Phenylpropionylglycine

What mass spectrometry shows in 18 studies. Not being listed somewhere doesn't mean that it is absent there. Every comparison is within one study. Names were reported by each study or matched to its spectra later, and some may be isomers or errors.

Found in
- blood serum (Mus musculus): 5 studies
- urine (Homo sapiens): 4 studies
- blood plasma (Mus musculus): 2 studies
- skin (Homo sapiens): 1 study
- feces (Homo sapiens): 1 study
- IMR-90 cells (Homo sapiens): 1 study
- blood plasma (Mus musculus with Plasmodium chabaudi): 1 study
- heart (Mus musculus): 1 study
- soleus muscle (Mus musculus): 1 study
- CD8+ T cells (Mus musculus): 1 study
- blood plasma (Rattus norvegicus): 1 study

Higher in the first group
- ozone vs air exposure, both on normal drinking water [serum of adult male C57BL/6J mice]: 2.7× (n=8)
- Pgd knockout vs Pgd flox/flox control [activated splenic CD8+ T cells from mice, cultured 24 h with anti-CD3, anti-CD28 and IL-2]: 1.7× (n=3)

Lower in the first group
- db/db diabetic vs db/m control, both at daytime (ZT5) [EDTA blood plasma of 10-month-old male db/db mice vs EDTA blood plasma of 10-month-old male db/m mice]: 9.4× (n=4)
- 8% hypoxia for 2 days vs normoxia [serum of mice]: 2.6× (n=8)
- low-fiber purified diet vs chow, both with anti-PD-1 [serum of female C57BL/6J mice bearing subcutaneous tumors]: 1.8× (n=8)